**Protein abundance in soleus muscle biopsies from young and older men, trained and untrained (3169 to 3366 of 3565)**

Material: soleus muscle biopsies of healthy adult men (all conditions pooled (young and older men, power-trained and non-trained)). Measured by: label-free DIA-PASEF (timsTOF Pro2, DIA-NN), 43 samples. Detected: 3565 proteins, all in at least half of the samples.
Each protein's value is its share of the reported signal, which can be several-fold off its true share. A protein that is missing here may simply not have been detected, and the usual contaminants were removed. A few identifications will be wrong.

rank,gene,abundance (ppm)
3169,SLC25A15,11
3170,TRMT1L,11
3171,PLCB1,11
3172,SRRM2,11
3173,FGD4,11
3174,CORO7,11
3175,PDGFRB,11
3176,PPP6R2,11
3177,DNAJC2,11
3178,COTL1,11
3179,ACSL4,11
3180,IGFBP5,11
3181,RANBP9,11
3182,NEMF,11
3183,DPM1,11
3184,SEC24B,11
3185,ENAH,11
3186,C1QB,11
3187,EHHADH,11
3188,SLC12A2,11
3189,ASMTL,11
3190,IMPACT,11
3191,ADAM10,11
3192,QTRT1,11
3193,PREPL,11
3194,ATP1B3,11
3195,RBM25,11
3196,PEF1,11
3197,C8B,11
3198,ANKFY1,11
3199,DNAJC5,11
3200,EGFR,11
3201,TNFAIP2,11
3202,NAA20,11
3203,ABCA5,11
3204,RRAGC,11
3205,THYN1,11
3206,BAG5,11
3207,VIT,11
3208,KIAA1671,11
3209,PTGFRN,11
3210,ACSM5,11
3211,EIF2AK2,11
3212,FAM3C,11
3213,GPKOW,11
3214,PHAX,11
3215,DDX21,11
3216,BST1,11
3217,AS3MT,11
3218,LIN7C,11
3219,DLG1,11
3220,PIP4K2C,11
3221,POPDC1,11
3222,UBTF,11
3223,TTC7B,11
3224,TRIP11,11
3225,SPATS2L,10
3226,GMPPA,10
3227,GOLGA2,10
3228,MEAK7,10
3229,TXNDC9,10
3230,PHLDB1,10
3231,TOR1A,10
3232,STARD7,10
3233,C2orf69,10
3234,TP53BP1,10
3235,MTFR1L,10
3236,CPS1,10
3237,RAB3A,10
3238,FKBP7,10
3239,PEX5,10
3240,STAMBP,10
3241,FBXL8,10
3242,CD82,10
3243,PRKAR2B,10
3244,PRPF40A,10
3245,GALK2,10
3246,LYRM4,10
3247,GMFB,10
3248,SLC25A42,10
3249,FLAD1,10
3250,AGPAT2,10
3251,USP39,10
3252,MRPS14,10
3253,PTPRM,10
3254,GDPD3,10
3255,SMARCE1,10
3256,THNSL2,10
3257,ATG5,10
3258,TRIM55,10
3259,MOCS3,10
3260,MARCHF5,10
3261,PLCD1,10
3262,FEZ2,10
3263,STX18,10
3264,ELMOD2,10
3265,NR3C1,10
3266,SNCG,10
3267,MTPN,10
3268,ENGASE,9.9
3269,C8A,9.9
3270,IGFALS,9.9
3271,MVK,9.9
3272,NUB1,9.9
3273,COMMD7,9.9
3274,TMOD3,9.9
3275,MTOR,9.8
3276,THBD,9.8
3277,DHPS,9.8
3278,FHIP1A,9.8
3279,SEH1L,9.8
3280,ICMT,9.7
3281,VPS37A,9.7
3282,TRNT1,9.7
3283,COPZ2,9.7
3284,ANG,9.7
3285,RBP7,9.7
3286,OSGEPL1,9.7
3287,FBXO42,9.7
3288,MAGED2,9.6
3289,MCM3,9.6
3290,NHEJ1,9.6
3291,MPP7,9.6
3292,CPT1A,9.6
3293,UPF2,9.6
3294,STEAP3,9.6
3295,GOLIM4,9.5
3296,PLXNA1,9.5
3297,MAEA,9.5
3298,IVL,9.5
3299,MIB2,9.5
3300,TIA1,9.5
3301,NUDT8,9.5
3302,CCPG1,9.4
3303,TRIP12,9.4
3304,MOCS2,9.4
3305,UBA7,9.3
3306,SH3GL1,9.3
3307,PIK3C3,9.3
3308,NMT2,9.3
3309,PDS5B,9.2
3310,CUEDC2,9.2
3311,IL37,9.2
3312,EXOC1,9.2
3313,ASCC1,9.2
3314,COG6,9.1
3315,CASP7,9.1
3316,THOC3,9
3317,VARS2,9
3318,INF2,9
3319,WDR45B,9
3320,TRIM47,8.9
3321,POLR2B,8.9
3322,TNPO3,8.9
3323,GFER,8.9
3324,OBSL1,8.9
3325,RRP12,8.8
3326,CD14,8.8
3327,ASB10,8.8
3328,SIL1,8.7
3329,SLTM,8.7
3330,MTMR9,8.7
3331,KLHL30,8.7
3332,ANGPTL2,8.6
3333,RINT1,8.6
3334,TBL1XR1,8.6
3335,SAMD4A,8.6
3336,SON,8.6
3337,UBL7,8.6
3338,UBR2,8.6
3339,EPS8,8.5
3340,HMGCS1,8.4
3341,CALCOCO2,8.4
3342,LIMD1,8.3
3343,GPN1,8.3
3344,PKN1,8.3
3345,COMMD10,8.3
3346,DNAJB12,8.2
3347,SUPT16H,8.2
3348,FBXO22,8.2
3349,AKAP9,8.2
3350,BNIP2,8.2
3351,STMN1,8.2
3352,EXOC2,8.1
3353,TJP2,8.1
3354,FPGS,8.1
3355,GOLGA4,8.1
3356,HNRNPA1,8
3357,HLA-DRA,8
3358,TUBGCP2,8
3359,TOR1AIP2,8
3360,PVR,8
3361,SELENOH,8
3362,ARL2BP,8
3363,COG1,8
3364,MTRR,8
3365,PRPF4,7.9
3366,NQO1,7.9